Oryza sativa Obg-like ATPase 1 (YCHF1) [Q6Z1J6]

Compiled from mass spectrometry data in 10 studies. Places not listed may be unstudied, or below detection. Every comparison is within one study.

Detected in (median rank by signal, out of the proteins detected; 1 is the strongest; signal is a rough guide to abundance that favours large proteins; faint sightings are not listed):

shoot  rank 240 of 4300 (1 study)
seed  rank 340 of 6000 (1 study)
shoot (Oryza sativa with Rhizoctonia solani)  rank 310 of 4300 (1 study)
leaf  rank 590 of 6800 (6 studies, 350 to 5800)
seedling  rank 490 of 4200 (1 study)
leaf (Oryza sativa with Magnaporthe oryzae)  rank 610 of 2300 (1 study)
cultured cells  rank 750 of 1900 (1 study)
anther  rank 1100 of 1700 (1 study)

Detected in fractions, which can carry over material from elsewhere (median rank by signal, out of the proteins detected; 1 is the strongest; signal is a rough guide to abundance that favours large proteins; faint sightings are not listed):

shoot, extracellular vesicles  rank 630 of 3900 (1 study)
shoot, extracellular vesicles (Oryza sativa with Rhizoctonia solani)  rank 740 of 3300 (1 study)